# Macaca mulatta SARNP, SAP domain-containing ribonucleoprotein [H9EQN2]

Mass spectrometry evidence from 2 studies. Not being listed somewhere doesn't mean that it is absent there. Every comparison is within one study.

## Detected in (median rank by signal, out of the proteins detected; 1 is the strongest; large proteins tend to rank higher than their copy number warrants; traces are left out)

- thymus — #680 of 6800 (1 study)
- pituitary gland — #890 of 7200 (1 study)
- fallopian tube — #1200 of 6400 (1 study)
- ovary — #970 of 4400 (1 study)
- uterus — #1000 of 4800 (1 study)
- duodenum — #1200 of 5900 (1 study)
- adrenal gland — #1400 of 7100 (1 study)
- ileocecum — #1400 of 5300 (1 study)
- skin of back — #1500 of 5300 (1 study)
- liver — #1500 of 4900 (1 study)
- thyroid gland — #1600 of 5000 (1 study)
- lung — #1800 of 6200 (1 study)
- stomach — #2200 of 6600 (1 study)
- facial skin — #1700 of 3400 (1 study)
- carotid artery — #2000 of 4500 (1 study)
- frontal pole — #2600 of 6000 (1 study)
- superior temporal gyrus — #2800 of 6000 (1 study)
- hypothalamus — #2900 of 6100 (1 study)

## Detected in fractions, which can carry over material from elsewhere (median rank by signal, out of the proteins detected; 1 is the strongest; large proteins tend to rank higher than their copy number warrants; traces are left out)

- prefrontal cortex, heat-stable fraction — #240 of 1200 (1 study)